NCL – Nucleolin in Bos taurus [E1B8K6]

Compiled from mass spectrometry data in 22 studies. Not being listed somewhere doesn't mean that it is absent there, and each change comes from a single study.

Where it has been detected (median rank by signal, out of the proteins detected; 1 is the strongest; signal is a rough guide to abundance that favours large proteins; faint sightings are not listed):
- MDBK cells (Bos taurus with Caprine alphaherpesvirus 1); no. 12 of 3100 (1 study)
- MDBK cells; no. 14 of 3100 (1 study)
- testis; no. 44 of 4400 (1 study)
- myoblasts; no. 84 of 4800 (1 study)
- blastocyst; no. 64 of 2200 (2 studies, 54 to 74)
- endometrial epithelial cells; no. 90 of 1700 (1 study)
- corpus luteum; no. 110 of 1700 (1 study)
- anterior pituitary; no. 190 of 3800 (1 study)
- kidney; no. 300 of 5200 (1 study)
- rumen epithelium; no. 230 of 3000 (1 study)
- cumulus cells; no. 200 of 2100 (1 study)
- 8-12 cell embryo; no. 200 of 1600 (1 study)
- granulosa cells; no. 350 of 4100 (1 study)
- arcuate nucleus; no. 410 of 4300 (1 study)
- 4-6 cell embryo; no. 260 of 1600 (1 study)
- oocytes; no. 300 of 840 (1 study)
- embryo; no. 450 of 1700 (1 study)
- submandibular gland; no. 800 of 3100 (1 study)
- milk somatic cells; no. 800 of 1500 (1 study)

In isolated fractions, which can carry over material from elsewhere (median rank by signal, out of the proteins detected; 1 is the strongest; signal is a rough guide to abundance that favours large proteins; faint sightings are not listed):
- BL20 cells, extracellular vesicles (Bos taurus with Theileria annulata); no. 150 of 810 (1 study)
- uterine fluid, extracellular vesicles; no. 320 of 1600 (2 studies, 60 to 590)
- ovarian medulla, decellularized extracellular matrix; no. 440 of 2200 (1 study)
- ovarian cortex, decellularized extracellular matrix; no. 460 of 1900 (1 study)
- oviduct, decellularized extracellular matrix; no. 610 of 2500 (1 study)
- endometrium, decellularized extracellular matrix; no. 540 of 1900 (1 study)
- rod outer segments, membranes; no. 800 of 2900 (1 study)

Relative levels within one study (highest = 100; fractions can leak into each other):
- blastocyst 100, 8-12 cell embryo 44, 4-6 cell embryo 37

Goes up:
- blastocyst vs 8-12 cell stage — pools of 4 in vivo-developed embryos from Holstein donor cows — 5.3x (n=4)

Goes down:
- estrous cycle day 8-12 vs day 5-7 — corpus luteum of German Fleckvieh dairy cows — 1.6x (n=8)
- pregnancy month >7 vs month 1-2 — corpus luteum of German Fleckvieh dairy cows — 1.6x (n=8)
- conventional differentiation medium vs undifferentiated myoblasts in myoblast medium — primary bovine myoblast lines derived from skeletal muscle and expanded in culture — 2.1x (n=2)